Title: Equus caballus Nucleoporin 188 (NUP188) [A0A9L0RLN4]

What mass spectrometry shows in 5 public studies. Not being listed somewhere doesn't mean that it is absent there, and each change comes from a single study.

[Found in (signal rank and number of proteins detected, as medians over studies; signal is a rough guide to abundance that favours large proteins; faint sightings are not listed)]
- uterine fluid — #220 of 360 (1 study)
- left atrium — #610 of 2800 (2 studies, 500 to 710)
- right atrium — #710 of 3000 (1 study)
- left ventricle — #720 of 2700 (1 study)
- endometrium — #1100 of 2000 (1 study)
- myofibroblasts — #1600 of 3200 (1 study)